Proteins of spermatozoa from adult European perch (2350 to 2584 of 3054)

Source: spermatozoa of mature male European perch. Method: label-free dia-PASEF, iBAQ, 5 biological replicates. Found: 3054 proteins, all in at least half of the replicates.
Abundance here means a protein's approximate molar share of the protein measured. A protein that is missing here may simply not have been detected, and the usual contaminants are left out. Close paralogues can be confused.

rank	id	description	share (ppm)	found_in
2350	PFLUV_G00245530	BAH domain-containing protein	6.4	5/5
2351	A0A484CC34	THAP domain-containing protein 1	6.4	5/5
2352	EPR50_G00227450	SAM domain-containing protein	6.4	4/5
2353	A0A6A5E7W3	SLIT-ROBO Rho GTPase-activating protein 1	6.4	5/5
2354	A0A484DNV5	Centlein	6.4	5/5
2355	A0A6A5FRY2	Winged helix Storkhead-box1 domain-containing protein	6.4	5/5
2356	A0A6A5EDT3	Regulating synaptic membrane exocytosis 2	6.4	5/5
2357	A0A6A5FKG4	procollagen-proline 3-dioxygenase	6.4	5/5
2358	A0A6A5F5U0	Centrosomal protein of 290kDa coiled-coil region domain-containing protein	6.4	5/5
2359	A0A6A5E3Z3	Myosin motor domain-containing protein	6.4	5/5
2360	A0A6A5ESL5	MYND-type domain-containing protein	6.4	4/5
2361	A0A484D2C6	Protein kinase domain-containing protein	6.4	4/5
2362	PFLUV_G00205700	Myosin motor domain-containing protein	6.4	5/5
2363	A0A6A5FGR3	Fibrillar collagen NC1 domain-containing protein	6.4	5/5
2364	EPR50_G00215600	FHA domain-containing protein	6.3	5/5
2365	A0A6A5DYX4	1-phosphatidylinositol 4,5-bisphosphate phosphodiesterase	6.3	5/5
2366	PFLUV_G00052660	Polycomb group protein ASXL1	6.3	5/5
2367	A0A6A5EU39	Mtr4 exosome RNA helicase	6.3	5/5
2368	A0A484D4U0	PDZ domain-containing protein	6.3	5/5
2369	A0A484D866	Collagen alpha-1(XXVIII) chain	6.3	4/5
2370	A0A6A5F9L3	Tr-type G domain-containing protein	6.3	5/5
2371	A0A6A5FCW1	MYND-type domain-containing protein	6.3	5/5
2372	PFLUV_G00076090	Vinexin-like	6.3	3/5
2373	A0A6A5DY38	Septin-type G domain-containing protein	6.3	5/5
2374	PFLUV_G00010390	Lipoxygenase domain-containing protein	6.3	5/5
2375	PFLUV_G00157070	C2H2-type domain-containing protein	6.3	4/5
2376	A0A6A5FHZ8	C2 domain-containing protein	6.3	5/5
2377	PFLUV_G00123900	PDZ domain-containing protein	6.2	5/5
2378	A0A6A5EU21	UDENN domain-containing protein	6.2	5/5
2379	A0A484BZ79	Tensin	6.2	5/5
2380	PFLUV_G00156810	Pericentrin/AKAP-450 centrosomal targeting domain-containing protein	6.2	5/5
2381	PFLUV_G00055800	Immunoglobulin superfamily member 22	6.2	5/5
2382	EPR50_G00236290	Fibrillar collagen NC1 domain-containing protein	6.2	4/5
2383	PFLUV_G00250310	Microtubule-associated protein	6.2	5/5
2384	A0A6A5DPE2	Metastasis-associated protein MTA3	6.2	5/5
2385	EPR50_G00131650	Actin interacting protein 3-like C-terminal domain-containing protein	6.2	5/5
2386	A0A6A5FNI4	General transcription and DNA repair factor IIH helicase/translocase subunit XPB	6.2	5/5
2387	A0A6A5F1Z2	ceramidase	6.2	4/5
2388	A0A6A5FS01	FAM193 C-terminal domain-containing protein	6.2	5/5
2389	A0A484D2V7	Protein kinase domain-containing protein	6.2	5/5
2390	EPR50_G00233080	Poly [ADP-ribose] polymerase	6.2	4/5
2391	A0A6A5DNI9	Zinc finger and BTB domain containing 47b	6.2	3/5
2392	PFLUV_G00159300	HMG box domain-containing protein	6.2	5/5
2393	EPR50_G00045710	Amyloid beta precursor protein binding family A member 1	6.2	5/5
2394	A0A6A5F393	Guanine nucleotide exchange factor DBS	6.1	5/5
2395	A0A6A5EPK3	Uncharacterized protein	6.1	5/5
2396	A0A6A5F5J5	Ribosomal protein S6 kinase	6.1	5/5
2397	A0A6A5E3P2	Ectonucleoside triphosphate diphosphohydrolase 1	6.1	3/5
2398	A0A484DNV7	Tripeptidyl-peptidase 2	6.1	5/5
2399	EPR50_G00052810	Activating signal cointegrator 1 complex subunit 3	6.1	5/5
2400	A0A6A5FF34	Neuronal cell adhesion molecule	6.1	5/5
2401	EPR50_G00206990	Spectrin beta chain	6.1	5/5
2402	A0A6A5E3H8	CCAAT-binding factor domain-containing protein	6.1	5/5
2403	EPR50_G00192720	CEP170 C-terminal domain-containing protein	6.1	4/5
2404	A0A6A5FH07	P/Homo B domain-containing protein	6.1	5/5
2405	A0A6A5EF06	UDENN domain-containing protein	6.1	5/5
2406	EPR50_G00033920	Zinc finger and BTB domain containing 40	6.1	4/5
2407	A0A6A5EUS4	Ion transport domain-containing protein	6.1	5/5
2408	EPR50_G00222070	PDZ domain-containing protein	6.1	5/5
2409	A0A6A5F947	Phospholipid-transporting ATPase	6	4/5
2410	A0A484D1J4	DENN domain-containing protein 11	6	3/5
2411	A0A6A5F292	Cation-transporting P-type ATPase N-terminal domain-containing protein	6	4/5
2412	A0A484CXP4	poly(A)-specific ribonuclease	6	5/5
2413	PFLUV_G00047060	RING-type domain-containing protein	6	5/5
2414	A0A6A5EUM2	Fibrillar collagen NC1 domain-containing protein	6	5/5
2415	A0A6A5FLL3	Ion transport domain-containing protein	6	5/5
2416	EPR50_G00012770	Spindle assembly checkpoint component MAD1	6	5/5
2417	PFLUV_G00117700	Lactosylceramide alpha-2,3-sialyltransferase	6	3/5
2418	A0A484CI01	ARID domain-containing protein	5.9	5/5
2419	A0A6A5EJ39	PLAT domain-containing protein	5.9	5/5
2420	PFLUV_G00256240	Mif2/CENP-C cupin domain-containing protein	5.9	5/5
2421	A0A6A5FG46	LEM domain-containing protein	5.9	5/5
2422	A0A6A5FMB5	Protein phosphatase 1 regulatory subunit 16A	5.9	3/5
2423	A0A6A5EBA3	Glutamate receptor	5.9	4/5
2424	A0A6A5DPU8	ZU5 domain-containing protein	5.9	4/5
2425	A0A6A5F3W3	LIM zinc-binding domain-containing protein	5.9	3/5
2426	A0A6A5ELM2	Lethal giant larvae homologue 2 domain-containing protein	5.9	4/5
2427	PFLUV_G00162260	Ankyrin-2-like	5.9	5/5
2428	PFLUV_G00195910	Protein kinase domain-containing protein	5.9	5/5
2429	PFLUV_G00216370	Centromere protein J C-terminal domain-containing protein	5.9	5/5
2430	PFLUV_G00173180	Glutamate receptor	5.9	5/5
2431	A0A6A5EKF4	VHS domain-containing protein	5.9	3/5
2432	PFLUV_G00030620	Lymphocyte antigen 75	5.9	4/5
2433	A0A6A5F7G7	C2H2-type domain-containing protein	5.9	5/5
2434	A0A484BYG6	DNA annealing helicase and endonuclease ZRANB3	5.9	5/5
2435	EPR50_G00170090	Tyrosine-protein phosphatase non-receptor type 13	5.9	5/5
2436	A0A484CX01	MCF.2 cell line derived transforming sequence a	5.8	5/5
2437	A0A484C1T4	Kinesin motor domain-containing protein	5.8	4/5
2438	A0A484CUE7	PAX-interacting protein 1	5.8	5/5
2439	PFLUV_G00242080	4-hydroxyphenylpyruvate dioxygenase	5.8	4/5
2440	EPR50_G00030630	PHD-type domain-containing protein	5.8	5/5
2441	A0A6A5EJK0	PDZ domain-containing protein	5.8	4/5
2442	A0A6A5FH66	SSD domain-containing protein	5.8	5/5
2443	A0A6A5EZT3	4-aminobutyrate aminotransferase, mitochondrial	5.8	3/5
2444	A0A6A5DWP3	PH domain-containing protein	5.8	5/5
2445	PFLUV_G00206160	Helicase POLQ-like	5.8	3/5
2446	A0A484CH78	Importin N-terminal domain-containing protein	5.8	5/5
2447	PFLUV_G00161310	PH domain-containing protein	5.8	3/5
2448	EPR50_G00166330	SOWAHA-C winged helix-turn-helix domain-containing protein	5.8	5/5
2449	A0A6A5F9X4	Rho-GAP domain-containing protein	5.8	5/5
2450	A0A6A5F6B2	receptor protein-tyrosine kinase	5.8	4/5
2451	A0A6A5EVE6	GEM-interacting protein	5.8	4/5
2452	PFLUV_G00004590	Pentacotripeptide-repeat region of PRORP domain-containing protein	5.8	5/5
2453	PFLUV_G00026730	GLTSCR protein conserved domain-containing protein	5.8	5/5
2454	A0A484CBE7	EF-hand domain-containing protein	5.7	5/5
2455	A0A484DLX2	NUDE domain-containing protein	5.7	3/5
2456	A0A6A5E8B1	Mitogen-activated protein kinase kinase kinase kinase	5.7	5/5
2457	PFLUV_G00110600	Fibrillar collagen NC1 domain-containing protein	5.7	5/5
2458	A0A484D6Z0	Laminin subunit beta-2-like	5.7	4/5
2459	A0A6A5F0E9	UBZ1-type domain-containing protein	5.7	5/5
2460	EPR50_G00235780	C2H2-type domain-containing protein	5.7	4/5
2461	PFLUV_G00070740	Calponin-homology (CH) domain-containing protein	5.7	4/5
2462	A0A6A5EL41	C2H2-type domain-containing protein	5.7	5/5
2463	PFLUV_G00042860	IF rod domain-containing protein	5.7	4/5
2464	A0A6A5FA05	Paxillin	5.7	5/5
2465	PFLUV_G00102520	Protein kinase domain-containing protein	5.6	5/5
2466	A0A6A5E4R4	Progesterone immunomodulatory binding factor 1	5.6	4/5
2467	PFLUV_G00239790	SRC kinase signaling inhibitor 1	5.6	5/5
2468	A0A484DLI9	Pericentriolar material 1 protein C-terminal domain-containing protein	5.6	5/5
2469	PFLUV_G00159390	Uncharacterized protein	5.6	3/5
2470	A0A484CW42	C2H2-type domain-containing protein	5.6	4/5
2471	PFLUV_G00235970	Bridge-like lipid transfer protein family member 1 C-terminal domain-containing protein	5.6	5/5
2472	PFLUV_G00114320	CARD domain-containing protein	5.6	4/5
2473	A0A6A5ED44	non-specific serine/threonine protein kinase	5.6	4/5
2474	A0A6A5E825	PRKR-like endoplasmic reticulum kinase	5.6	4/5
2475	A0A484D8Q9	Myelin transcription factor 1 domain-containing protein	5.6	4/5
2476	EPR50_G00078140	Coiled-coil domain-containing protein 30	5.6	5/5
2477	A0A6A5FAK6	Tensin-2-like	5.6	5/5
2478	A0A6A5EQK6	Myosin motor domain-containing protein	5.6	5/5
2479	A0A6A5FFL2	F-actin monooxygenase	5.5	5/5
2480	PFLUV_G00127140	Cadherin domain-containing protein	5.5	5/5
2481	PFLUV_G00136580	Collagen IV NC1 domain-containing protein	5.5	5/5
2482	EPR50_G00109430	LIM zinc-binding domain-containing protein	5.5	3/5
2483	A0A484DEY3	Uncharacterized protein	5.5	4/5
2484	A0A6A5EVJ5	Transmembrane protein 132E	5.5	5/5
2485	A0A6A5EMF7	SH3 domain-containing protein	5.5	5/5
2486	A0A484CC18	Collagen alpha-1(XVII) chain-like	5.5	5/5
2487	A0A6A5EP85	Scavenger receptor class B member 2	5.5	3/5
2488	A0A484DNI1	Tripartite motif-containing protein 66	5.5	4/5
2489	A0A6A5E4N8	Mismatch repair endonuclease PMS2	5.5	4/5
2490	PFLUV_G00098930	ClpX-type ZB domain-containing protein	5.5	4/5
2491	PFLUV_G00102900	Hydrocephalus-inducing protein homolog	5.4	5/5
2492	A0A484CER5	Tubby C-terminal domain-containing protein	5.4	3/5
2493	EPR50_G00104170	Arf-GAP with Rho-GAP domain, ANK repeat and PH domain-containing protein 3	5.4	5/5
2494	A0A6A5EDU1	1-phosphatidylinositol 4,5-bisphosphate phosphodiesterase gamma	5.4	4/5
2495	A0A6A5E605	Rho GTPase-activating protein 12	5.4	5/5
2496	EPR50_G00207680	C2H2-type domain-containing protein	5.4	5/5
2497	PFLUV_G00021790	NAD(+) hydrolase SARM1	5.4	4/5
2498	A0A6A5FRS8	phosphatidylinositol-3,4-bisphosphate 4-phosphatase	5.4	5/5
2499	PFLUV_G00126450	Rap guanine nucleotide exchange factor 2	5.4	4/5
2500	PFLUV_G00198260	Peptidylglycine monooxygenase	5.4	4/5
2501	EPR50_G00213900	Phosphodiesterase	5.4	5/5
2502	A0A484DNG8	Myosin-binding protein C, cardiac-type	5.4	5/5
2503	EPR50_G00120620	Poly [ADP-ribose] polymerase	5.4	5/5
2504	A0A6A5DWC3	Nidogen	5.4	5/5
2505	A0A6A5F3G0	DUF2428 domain-containing protein	5.4	4/5
2506	A0A484D5Y1	SAM domain-containing protein	5.4	5/5
2507	A0A484C1G4	Fibronectin type-III domain-containing protein	5.4	5/5
2508	A0A6A5F608	F5/8 type C domain-containing protein	5.4	5/5
2509	A0A6A5F8I5	EF-hand domain-containing protein	5.4	4/5
2510	EPR50_G00083050	CARMIL C-terminal domain-containing protein	5.3	5/5
2511	A0A484DL31	Ankyrin-2-like	5.3	5/5
2512	A0A484DBQ8	RAVE complex protein Rav1 C-terminal domain-containing protein	5.3	5/5
2513	A0A6A5F6X7	Autophagy related 2A	5.3	4/5
2514	PFLUV_G00179150	Actin interacting protein 3-like C-terminal domain-containing protein	5.3	5/5
2515	A0A484BYI8	FERM and PDZ domain-containing protein 4	5.3	5/5
2516	A0A6A5DQJ5	HTH La-type RNA-binding domain-containing protein	5.3	4/5
2517	A0A484CEI2	ASD2 domain-containing protein	5.3	5/5
2518	A0A6A5FRA1	Structural maintenance of chromosomes protein	5.3	5/5
2519	A0A484C4P4	T-lymphoma invasion and metastasis-inducing protein 2	5.3	5/5
2520	A0A6A5E7N4	A kinase-anchoring proteins AKAP-5 and AKAP-12 calmodulin (CaM)-binding domain-containing protein	5.3	5/5
2521	PFLUV_G00126330	Uncharacterized protein	5.3	5/5
2522	A0A6A5FKL1	receptor protein-tyrosine kinase	5.3	4/5
2523	A0A6A5ETL4	RING-type E3 ubiquitin transferase	5.3	4/5
2524	A0A6A5FM79	C2H2-type domain-containing protein	5.2	5/5
2525	A0A484CR56	MHD domain-containing protein	5.2	3/5
2526	EPR50_G00153730	non-specific serine/threonine protein kinase	5.2	4/5
2527	PFLUV_G00022480	VLIG-type G domain-containing protein	5.2	5/5
2528	A0A6A5E1S8	Voltage-dependent T-type calcium channel subunit alpha	5.2	4/5
2529	EPR50_G00244000	Striatin N-terminal domain-containing protein	5.2	4/5
2530	A0A6A5FKJ4	FERM domain-containing protein	5.2	4/5
2531	A0A6A5F117	HMG box domain-containing protein	5.2	5/5
2532	PFLUV_G00132660	Uncharacterized protein	5.2	4/5
2533	A0A6A5FHR5	RUN domain-containing protein	5.2	3/5
2534	PFLUV_G00234840	FHA domain-containing protein	5.2	4/5
2535	A0A6A5EJN4	Microtubule-associated tumor suppressor candidate 2	5.2	5/5
2536	A0A6A5EU67	TOG domain-containing protein	5.2	5/5
2537	A0A6A5E0I4	Neurabin-1	5.2	4/5
2538	EPR50_G00038320	receptor protein-tyrosine kinase	5.2	5/5
2539	A0A484DB08	Protein kinase domain-containing protein	5.2	5/5
2540	A0A484C0R4	Protein bicaudal D homolog 1-like	5.2	5/5
2541	A0A484DBV1	Peptidase M12B domain-containing protein	5.2	5/5
2542	A0A6A5FGZ0	DDHD domain-containing protein	5.2	5/5
2543	A0A6A5FIJ5	von Willebrand factor D and EGF domain-containing protein	5.1	5/5
2544	A0A6A5EAH7	Proteasome activator complex subunit 4 C-terminal domain-containing protein	5.1	5/5
2545	PFLUV_G00218280	CEP170 C-terminal domain-containing protein	5.1	5/5
2546	EPR50_G00194080	FH2 domain-containing protein	5.1	5/5
2547	PFLUV_G00186070	Uncharacterized protein	5.1	3/5
2548	A0A6A5FLW1	PPM-type phosphatase domain-containing protein	5.1	3/5
2549	EPR50_G00239470	G-patch domain-containing protein	5.1	5/5
2550	EPR50_G00082290	SEC7 domain-containing protein	5.1	5/5
2551	PFLUV_G00175300	Voltage-dependent P/Q-type calcium channel subunit alpha-1A	5.1	4/5
2552	A0A6A5EY01	DNA polymerase subunit gamma-1	5.1	4/5
2553	A0A6A5F5Z3	TROVE domain-containing protein	5.1	5/5
2554	A0A6A5EDG8	DNA-directed RNA polymerase subunit	5.1	5/5
2555	A0A484DA28	Nephrin	5.1	5/5
2556	EPR50_G00090880	Microtubule-associated protein 1A	5.1	5/5
2557	A0A6A5F0F9	Oxysterol-binding protein	5.1	5/5
2558	A0A484D6W0	UDENN domain-containing protein	5.1	5/5
2559	A0A6A5EGX5	CAP-Gly domain-containing protein	5.1	5/5
2560	A0A6A5FS53	Cadherin domain-containing protein	5.1	5/5
2561	EPR50_G00182760	U1-type domain-containing protein	5.1	5/5
2562	A0A484CGU6	Adhesion G protein-coupled receptor L1	5.1	5/5
2563	PFLUV_G00248160	Myosin tail domain-containing protein	5.1	5/5
2564	A0A6A5DNG8	PH domain-containing protein	5.1	3/5
2565	A0A6A5F9W1	Protein ECT2	5.1	5/5
2566	EPR50_G00172720	Myosin motor domain-containing protein	5	4/5
2567	PFLUV_G00093750	Spatacsin C-terminal domain-containing protein	5	5/5
2568	PFLUV_G00002680	Suppressor of cytokine signaling 7	5	5/5
2569	EPR50_G00176740	Kinesin motor domain-containing protein	5	4/5
2570	EPR50_G00020170	Ion transport domain-containing protein	5	5/5
2571	A0A6A5F4Z9	Ras-GAP domain-containing protein	5	5/5
2572	A0A6A5EZN6	Microtubule-actin cross-linking factor 1-like	5	5/5
2573	A0A6A5EP47	Inhibitor of nuclear factor kappa-B kinase subunit alpha	5	4/5
2574	A0A6A5FLW2	S1 motif domain-containing protein	5	5/5
2575	PFLUV_G00218130	Myosin heavy chain 6	5	5/5
2576	A0A6A5EIJ9	Adhesion G protein-coupled receptor B3	5	5/5
2577	EPR50_G00207700	PDZ domain-containing protein	5	5/5
2578	A0A484DLR6	Multiple PDZ domain protein	5	5/5
2579	A0A6A5EYX5	Telomerase reverse transcriptase	5	5/5
2580	EPR50_G00051830	C2 DOCK-type domain-containing protein	5	5/5
2581	PFLUV_G00008360	Glutamate receptor	5	4/5
2582	A0A484D3R4	Retinoblastoma-like protein 2	5	5/5
2583	A0A6A5EK21	Fas-binding factor 1 C-terminal domain-containing protein	5	5/5
2584	A0A484D1B9	EGF-like domain-containing protein	5	4/5